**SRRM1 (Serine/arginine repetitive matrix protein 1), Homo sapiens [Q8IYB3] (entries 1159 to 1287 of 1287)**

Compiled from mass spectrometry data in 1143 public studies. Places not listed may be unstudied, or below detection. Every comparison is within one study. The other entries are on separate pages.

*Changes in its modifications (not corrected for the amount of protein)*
• S740 phosphorylation (Q8IYB3): cisplatin for 24 h vs untreated, V5-CT45 cells — human OVCAR5 ovarian cancer cells — 1.9-fold higher (n=4)
• S740 phosphorylation (Q8IYB3): okadaic acid vs untreated — human retinal pigment epithelial cells — 1.4-fold lower (n=3)
• S740 phosphorylation (Q8IYB3): DYRK1B-SFB overexpression (doxycycline, 36 h) vs DYRK1B control line — human RPE1 epithelial cells — 1.3-fold lower (n=2)
• S740 phosphorylation (Q8IYB3): 2 µM rosiglitazone vs solvent control — differentiated human SGBS adipocytes at day 12 — 6.3-fold higher (n=4)
• S740 phosphorylation (Q8IYB3): differentiated adipocytes (solvent) vs preadipocytes — differentiated human SGBS adipocytes at day 12 vs human SGBS preadipocytes — 13-fold lower (n=4)
• S740 phosphorylation (Q8IYB3): LB-100 (4 µM, 12 h) vs untreated — human SW-480 colorectal adenocarcinoma cells — 1.5-fold lower (n=4)
• S740 phosphorylation (Q8IYB3): MRTX1257 (24 h) vs DMSO — human SW837 colorectal cancer cells — 1.8-fold higher (n=4)
• S740 phosphorylation (Q8IYB3): MRTX1257 (72 h) vs DMSO — human SW837 colorectal cancer cells — 1.4-fold higher (n=4)
• S743 phosphorylation (Q8IYB3): CT45 siRNA vs control siRNA, untreated — human 59M ovarian cancer cells — 5.1-fold higher (n=4)
• S743 phosphorylation (Q8IYB3): CT45 siRNA vs control siRNA, carboplatin — human 59M ovarian cancer cells — 3.1-fold higher (n=4)
• S743 phosphorylation (Q8IYB3): monkeypox virus infection (24 h) vs mock — human foreskin fibroblast HFF-1 cells — 2.4-fold lower (n=5)
• S743 phosphorylation (Q8IYB3): cisplatin for 24 h vs untreated, V5-CT45 cells — human OVCAR5 ovarian cancer cells — 2.4-fold higher (n=4)
• S743 phosphorylation (Q8IYB3): LB-100 (4 µM, 12 h) vs untreated — human SW-480 colorectal adenocarcinoma cells — 1.7-fold lower (n=4)
• S743 phosphorylation (Q8IYB3): MRTX1257 (72 h) vs DMSO — human SW837 colorectal cancer cells — 3.1-fold higher (n=4)
• S748 phosphorylation (Q8IYB3): CT45 siRNA vs control siRNA, untreated — human 59M ovarian cancer cells — 2.4-fold higher (n=4)
• S748 phosphorylation (Q8IYB3): okadaic acid vs untreated — human retinal pigment epithelial cells — 1.6-fold lower (n=3)
• S749 phosphorylation (Q8IYB3): vvDD-IL2 vaccinia virus infection vs mock — human PANC-1 pancreatic carcinoma cells — 1.3-fold higher (n=4)
• S750 phosphorylation (Q8IYB3): Humanin (200 nM, 12 h) vs untreated — patient-derived glioblastoma stem-like cells grown in culture — 7.1-fold lower (n=3)
• S750 phosphorylation (Q8IYB3): vvDD-IL2 vaccinia virus infection vs mock — human PANC-1 pancreatic carcinoma cells — 1.3-fold higher (n=4)
• S750 phosphorylation (Q8IYB3): okadaic acid vs untreated — human retinal pigment epithelial cells — 1.4-fold lower (n=3)
• S752 phosphorylation (Q8IYB3): USP7 inhibitor (4 h) vs untreated — human retinal pigment epithelial cells — 1.3-fold lower (n=2)
• S752 phosphorylation (Q8IYB3): okadaic acid vs untreated — human retinal pigment epithelial cells — 1.7-fold lower (n=3)
• S752 phosphorylation (Q8IYB3): 8 days vs 0 min of differentiation — human pluripotent stem cells differentiating into cerebral organoids — 1.4-fold lower (n=4)
• S752 phosphorylation (Q8IYB3): MRTX1257 (72 h) vs DMSO — human SW837 colorectal cancer cells — 2.7-fold higher (n=4)
• S754 phosphorylation (Q8IYB3): okadaic acid vs untreated — human retinal pigment epithelial cells — 1.8-fold lower (n=3)
• S754 phosphorylation (Q8IYB3): LB-100 (4 µM, 12 h) vs untreated — human SW-480 colorectal adenocarcinoma cells — 2.8-fold lower (n=4)
• S756 phosphorylation (Q8IYB3): CT45 siRNA vs control siRNA, carboplatin — human 59M ovarian cancer cells — 1.9-fold lower (n=4)
• S756 phosphorylation (Q8IYB3): MRTX1257 (24 h) vs DMSO — human MIA PaCa-2 pancreatic cancer cells — 1.5-fold higher (n=4)
• S756 phosphorylation (Q8IYB3): z-VAD-FMK added to carfilzomib vs carfilzomib alone — human MM.1S multiple myeloma cells — 4.2-fold lower (n=3)
• S756 phosphorylation (Q8IYB3): USP7 inhibitor (2 h) vs untreated — human retinal pigment epithelial cells — 1.3-fold lower (n=3)
• S756 phosphorylation (Q8IYB3): USP7 inhibitor (4 h) vs untreated — human retinal pigment epithelial cells — 1.4-fold lower (n=2)
• S756 phosphorylation (Q8IYB3): okadaic acid vs untreated — human retinal pigment epithelial cells — 1.9-fold lower (n=3)
• S756 phosphorylation (Q8IYB3): 8 days vs 0 min of differentiation — human pluripotent stem cells differentiating into cerebral organoids — 1.6-fold lower (n=4)
• S756 phosphorylation (Q8IYB3): LB-100 (4 µM, 12 h) vs untreated — human SW-480 colorectal adenocarcinoma cells — 1.9-fold lower (n=4)
• S756 phosphorylation (Q8IYB3): MRTX1257 (24 h) vs DMSO — human SW837 colorectal cancer cells — 1.6-fold higher (n=4)
• S756 phosphorylation (Q8IYB3): MRTX1257 (72 h) vs DMSO — human SW837 colorectal cancer cells — 4.2-fold higher (n=4)
• S769 phosphorylation (Q8IYB3): z-VAD-FMK added to carfilzomib vs carfilzomib alone — human MM.1S multiple myeloma cells — 2.2-fold lower (n=3)
• S769 phosphorylation (Q8IYB3): cisplatin for 24 h vs untreated, V5 control cells — human OVCAR5 ovarian cancer cells — 2.8-fold higher (n=4)
• S769 phosphorylation (Q8IYB3): okadaic acid vs untreated — human retinal pigment epithelial cells — 1.6-fold lower (n=3)
• S769 phosphorylation (Q8IYB3): differentiated adipocytes (solvent) vs preadipocytes — differentiated human SGBS adipocytes at day 12 vs human SGBS preadipocytes — 2-fold lower (n=4)
• S769 phosphorylation (Q8IYB3): LB-100 (4 µM, 12 h) vs untreated — human SW-480 colorectal adenocarcinoma cells — 1.6-fold lower (n=4)
• S769 phosphorylation (Q8IYB3): hypoxia and glucose deprivation vs normoxia and glucose-replete — human T24 bladder cancer cells — 2.2-fold higher (n=3)
• S773 phosphorylation (Q8IYB3): 10% serum (10 min) vs untreated — human HaCaT cells — 100-fold lower (n=4)
• S773 phosphorylation (Q8IYB3): 2 µM rosiglitazone vs solvent control — differentiated human SGBS adipocytes at day 12 — 1.6-fold higher (n=4)
• S773 phosphorylation (Q8IYB3): differentiated adipocytes (solvent) vs preadipocytes — differentiated human SGBS adipocytes at day 12 vs human SGBS preadipocytes — 2-fold lower (n=4)
• S773 phosphorylation (Q8IYB3): 10 µM ALGERNON (72 h) vs untreated — human U251 glioblastoma cells — 1.6-fold lower (n=4)
• S775 phosphorylation (Q8IYB3): z-VAD-FMK added to carfilzomib vs carfilzomib alone — human MM.1S multiple myeloma cells — 1.7-fold higher (n=3)
• S775 phosphorylation (Q8IYB3): differentiated adipocytes (solvent) vs preadipocytes — differentiated human SGBS adipocytes at day 12 vs human SGBS preadipocytes — 2-fold lower (n=4)
• S775 phosphorylation (Q8IYB3): LB-100 (4 µM, 12 h) vs untreated — human SW-480 colorectal adenocarcinoma cells — 1.6-fold lower (n=4)
• S775 phosphorylation (Q8IYB3): hypoxia and glucose deprivation vs normoxia and glucose-replete — human T24 bladder cancer cells — 2-fold higher (n=3)
• S781 phosphorylation (Q8IYB3): cardiac progenitor cell EVs (30 min) vs PBS — human HMEC-1 microvascular endothelial cells — 1.9-fold lower (n=3)
• S781 phosphorylation (Q8IYB3): calcium ionophore-derived EVs (30 min) vs PBS — human HMEC-1 microvascular endothelial cells — 2.9-fold lower (n=3)
• S781 phosphorylation (Q8IYB3): 500 nM HSND80 (24 h) vs DMSO — human MDA-MB-231 breast cancer cells — 3.2-fold higher (n=4)
• S781 phosphorylation (Q8IYB3): differentiated adipocytes (solvent) vs preadipocytes — differentiated human SGBS adipocytes at day 12 vs human SGBS preadipocytes — 1.7-fold lower (n=4)
• S791 and/or T793 phosphorylation (Q8IYB3): CT45 siRNA vs control siRNA, carboplatin — human 59M ovarian cancer cells — 1.7-fold higher (n=4)
• S791 and/or T793 phosphorylation (Q8IYB3): monkeypox virus infection (24 h) vs mock — human foreskin fibroblast HFF-1 cells — 3.6-fold lower (n=5)
• S795 phosphorylation (Q8IYB3): 10% serum (10 min) vs untreated — human MIA PaCa-2 cells — 7.7-fold lower (n=4)
• S797 phosphorylation (Q8IYB3): 1 day vs 0 min of differentiation — human pluripotent stem cells differentiating into cerebral organoids — 1.4-fold lower (n=4)
• S814 phosphorylation (E9PCT1): YBX1 shRNA knockdown vs non-targeting shRNA — human HEL erythroleukemia cells carrying JAK2 V617F — 3.1-fold higher (n=4)
• S874 phosphorylation (Q8IYB3): CT45 siRNA vs control siRNA, untreated — human 59M ovarian cancer cells — 1.9-fold higher (n=4)
• S874 phosphorylation (Q8IYB3): CT45 siRNA vs control siRNA, carboplatin — human 59M ovarian cancer cells — 1.6-fold higher (n=4)
• S874 phosphorylation (Q8IYB3): cisplatin for 24 h vs untreated, V5 control cells — human OVCAR5 ovarian cancer cells — 2.1-fold higher (n=4)
• S874 phosphorylation (Q8IYB3): differentiated adipocytes (solvent) vs preadipocytes — differentiated human SGBS adipocytes at day 12 vs human SGBS preadipocytes — 6.4-fold lower (n=4)
• S874 phosphorylation (Q8IYB3): LB-100 (4 µM, 12 h) vs untreated — human SW-480 colorectal adenocarcinoma cells — 1.8-fold lower (n=4)
• S874 phosphorylation (Q8IYB3): hypoxia and glucose deprivation vs normoxia and glucose-replete — human T24 bladder cancer cells — 1.7-fold higher (n=3)
• S901 phosphorylation (Q8IYB3): activation for 18 h vs unstimulated — human Jurkat T cells — 3.5-fold lower (n=3)
• S901 phosphorylation (Q8IYB3): USP7 inhibitor (4 h) vs untreated — human retinal pigment epithelial cells — 1.3-fold lower (n=2)
• S901 phosphorylation (Q8IYB3): okadaic acid vs untreated — human retinal pigment epithelial cells — 1.5-fold lower (n=3)
• S904 phosphorylation (Q8IYB3): okadaic acid vs untreated — human retinal pigment epithelial cells — 1.4-fold lower (n=3)
• S904 phosphorylation (Q8IYB3): DYRK1B-SFB overexpression (doxycycline, 36 h) vs DYRK1B control line — human RPE1 epithelial cells — 1.4-fold lower (n=2)
• T205 phosphorylation (Q8IYB3): vvDD-IL2 vaccinia virus infection vs mock — human PANC-1 pancreatic carcinoma cells — 1.4-fold higher (n=4)
• T205 phosphorylation (Q8IYB3): LB-100 (4 µM, 12 h) vs untreated — human SW-480 colorectal adenocarcinoma cells — 1.9-fold lower (n=4)
• T220 phosphorylation (Q8IYB3): CT45 siRNA vs control siRNA, untreated — human 59M ovarian cancer cells — 1.7-fold lower (n=4)
• T220 phosphorylation (Q8IYB3): cisplatin for 24 h vs untreated, V5 control cells — human OVCAR5 ovarian cancer cells — 1.8-fold lower (n=4)
• T220 phosphorylation (Q8IYB3): okadaic acid vs untreated — human retinal pigment epithelial cells — 1.4-fold lower (n=3)
• T220 phosphorylation (Q8IYB3): PIK3R2 siRNA vs nonspecific siRNA — human SKOV3 ovarian cancer cells — 2-fold lower (n=3)
• T220 phosphorylation (Q8IYB3): LB-100 (4 µM, 12 h) vs untreated — human SW-480 colorectal adenocarcinoma cells — 1.7-fold lower (n=4)
• T378 phosphorylation (Q8IYB3): okadaic acid vs untreated — human retinal pigment epithelial cells — 1.8-fold higher (n=3)
• T385 phosphorylation (Q8IYB3): vvDD-IL2 vaccinia virus infection vs mock — human PANC-1 pancreatic carcinoma cells — 1.4-fold lower (n=4)
• T406 phosphorylation (Q8IYB3): CT45 siRNA vs control siRNA, carboplatin — human 59M ovarian cancer cells — 1.7-fold higher (n=4)
• T406 phosphorylation (Q8IYB3): Salmonella infection (30 min) vs uninfected — human HCT116 cells — 1.9-fold lower (n=3)
• T416 phosphorylation (Q8IYB3): monkeypox virus infection (24 h) vs mock — human foreskin fibroblast HFF-1 cells — quantified only in MPXV 24 h (n=5)
• T416 phosphorylation (Q8IYB3): vvDD-IL2 vaccinia virus infection vs mock — human PANC-1 pancreatic carcinoma cells — 2.4-fold lower (n=4)
• T416 phosphorylation (Q8IYB3): USP7 inhibitor (2 h) vs untreated — human retinal pigment epithelial cells — 1.4-fold higher (n=3)
• T416 phosphorylation (Q8IYB3): USP7 inhibitor (4 h) vs untreated — human retinal pigment epithelial cells — 1.5-fold higher (n=2)
• T416 phosphorylation (Q8IYB3): okadaic acid vs untreated — human retinal pigment epithelial cells — 1.9-fold higher (n=3)
• T416 phosphorylation (Q8IYB3): MRTX1257 (24 h) vs DMSO — human SW837 colorectal cancer cells — 1.9-fold higher (n=4)
• T416 phosphorylation (Q8IYB3): roscovitine (10 µM, 48 h) vs DMSO — human U2OS cells — 3.2-fold higher (n=3)
• T572 phosphorylation (Q8IYB3): MRTX1257 (72 h) vs DMSO — human SW837 colorectal cancer cells — 1.9-fold higher (n=4)
• T572 and/or T574 phosphorylation (Q8IYB3): okadaic acid vs untreated — human retinal pigment epithelial cells — 1.3-fold lower (n=3)
• T572 and/or T574 phosphorylation (Q8IYB3): 2 µM rosiglitazone vs solvent control — differentiated human SGBS adipocytes at day 12 — 7.2-fold higher (n=4)
• T572 and/or T574 phosphorylation (Q8IYB3): differentiated adipocytes (solvent) vs preadipocytes — differentiated human SGBS adipocytes at day 12 vs human SGBS preadipocytes — 14-fold lower (n=4)
• T581 phosphorylation (Q8IYB3): MRTX1257 (24 h) vs DMSO — human SW837 colorectal cancer cells — 2-fold higher (n=4)
• T581 phosphorylation (Q8IYB3): MRTX1257 (72 h) vs DMSO — human SW837 colorectal cancer cells — 2.7-fold higher (n=4)
• T581 and/or S583 phosphorylation (Q8IYB3): okadaic acid vs untreated — human retinal pigment epithelial cells — 1.3-fold lower (n=3)
• T581 and/or S583 phosphorylation (Q8IYB3): 2 µM rosiglitazone vs solvent control — differentiated human SGBS adipocytes at day 12 — 1.5-fold higher (n=4)
• T581 and/or S583 phosphorylation (Q8IYB3): differentiated adipocytes (solvent) vs preadipocytes — differentiated human SGBS adipocytes at day 12 vs human SGBS preadipocytes — 14-fold lower (n=4)
• T581 and/or S583 phosphorylation (Q8IYB3): hypoxia and glucose deprivation vs normoxia and glucose-replete — human T24 bladder cancer cells — 1.6-fold higher (n=3)
• T614 phosphorylation (Q8IYB3): CT45 siRNA vs control siRNA, untreated — human 59M ovarian cancer cells — 2.3-fold higher (n=4)
• T614 phosphorylation (Q8IYB3): activation for 18 h vs unstimulated — human Jurkat T cells — 1.6-fold lower (n=3)
• T614 phosphorylation (Q8IYB3): cisplatin for 24 h vs untreated, V5 control cells — human OVCAR5 ovarian cancer cells — 2.4-fold higher (n=4)
• T614 phosphorylation (Q8IYB3): cisplatin for 24 h vs untreated, V5-CT45 cells — human OVCAR5 ovarian cancer cells — 2.8-fold higher (n=4)
• T614 phosphorylation (Q8IYB3): USP7 inhibitor (4 h) vs untreated — human retinal pigment epithelial cells — 1.4-fold lower (n=2)
• T614 phosphorylation (Q8IYB3): okadaic acid vs untreated — human retinal pigment epithelial cells — 1.5-fold lower (n=3)
• T614 phosphorylation (Q8IYB3): SCF (30 min) vs untreated — human skin-derived mast cells cultured from skin — 1.7-fold lower (n=3)
• T614 phosphorylation (Q8IYB3): SCF (30 min) vs untreated — human skin-derived mast cells cultured from foreskin tissue — 1.7-fold lower (n=3)
• T614 and/or S616 phosphorylation (Q8IYB3): cardiac progenitor cell EVs (30 min) vs PBS — human HMEC-1 microvascular endothelial cells — 1.5-fold lower (n=3)
• T718 phosphorylation (Q8IYB3): DYRK1B-SFB overexpression (doxycycline, 36 h) vs DYRK1B control line — human RPE1 epithelial cells — 1.6-fold lower (n=2)
• T718 phosphorylation (Q8IYB3): differentiated adipocytes (solvent) vs preadipocytes — differentiated human SGBS adipocytes at day 12 vs human SGBS preadipocytes — quantified only in preadipocytes (n=4)
• T727 phosphorylation (Q8IYB3): MRTX1257 (24 h) vs DMSO — human NCI-H358 lung cancer cells — 1.8-fold higher (n=4)
• T727 phosphorylation (Q8IYB3): MRTX1257 (24 h) vs DMSO — human MIA PaCa-2 pancreatic cancer cells — 1.5-fold higher (n=4)
• T727 phosphorylation (Q8IYB3): brigatinib (2.5 µM, 1 h) vs untreated — human OVCAR-8 ovarian cancer cells — 2-fold higher (n=3)
• T727 phosphorylation (Q8IYB3): okadaic acid vs untreated — human retinal pigment epithelial cells — 1.5-fold lower (n=3)
• T727 phosphorylation (Q8IYB3): hypertonic shock for 5 min vs untreated control — human WTC11 induced pluripotent stem cells in pluripotency medium — 15-fold higher (n=4)
• T778 phosphorylation (Q8IYB3): 10% serum (10 min) vs untreated — human MIA PaCa-2 cells — 59-fold higher (n=4)
• T778 phosphorylation (Q8IYB3): 2 µM rosiglitazone vs solvent control — differentiated human SGBS adipocytes at day 12 — 5.7-fold higher (n=4)
• T778 phosphorylation (Q8IYB3): differentiated adipocytes (solvent) vs preadipocytes — differentiated human SGBS adipocytes at day 12 vs human SGBS preadipocytes — 7.1-fold lower (n=4)
• T846 phosphorylation (Q8IYB3): 30 min anti-IgM stimulation vs unstimulated, both with DMSO solvent — human BL-2 Burkitt lymphoma cells — 1.8-fold lower (n=2)
• T846 phosphorylation (Q8IYB3): 2 µM rosiglitazone vs solvent control — differentiated human SGBS adipocytes at day 12 — 1.9-fold higher (n=4)
• T872 phosphorylation (Q8IYB3): CT45 siRNA vs control siRNA, untreated — human 59M ovarian cancer cells — 3.1-fold higher (n=4)
• T872 phosphorylation (Q8IYB3): CT45 siRNA vs control siRNA, carboplatin — human 59M ovarian cancer cells — 3.1-fold higher (n=4)
• T872 phosphorylation (Q8IYB3): cardiac progenitor cell EVs (30 min) vs PBS — human HMEC-1 microvascular endothelial cells — 1.5-fold lower (n=3)
• T872 phosphorylation (Q8IYB3): cisplatin for 24 h vs untreated, V5 control cells — human OVCAR5 ovarian cancer cells — 4.5-fold higher (n=4)
• T872 phosphorylation (Q8IYB3): cisplatin for 24 h vs untreated, V5-CT45 cells — human OVCAR5 ovarian cancer cells — 5.8-fold higher (n=4)
• T872 phosphorylation (Q8IYB3): differentiated adipocytes (solvent) vs preadipocytes — differentiated human SGBS adipocytes at day 12 vs human SGBS preadipocytes — 7.3-fold lower (n=4)
• T872 phosphorylation (Q8IYB3): MRTX1257 (24 h) vs DMSO — human SW837 colorectal cancer cells — 1.4-fold higher (n=4)
• T872 phosphorylation (Q8IYB3): hypoxia and glucose deprivation vs normoxia and glucose-replete — human T24 bladder cancer cells — 1.8-fold higher (n=3)
• Y604 phosphorylation (Q8IYB3): okadaic acid vs untreated — human retinal pigment epithelial cells — 1.3-fold lower (n=3)
• Y604 phosphorylation (Q8IYB3): MRTX1257 (72 h) vs DMSO — human SW837 colorectal cancer cells — 3.9-fold higher (n=4)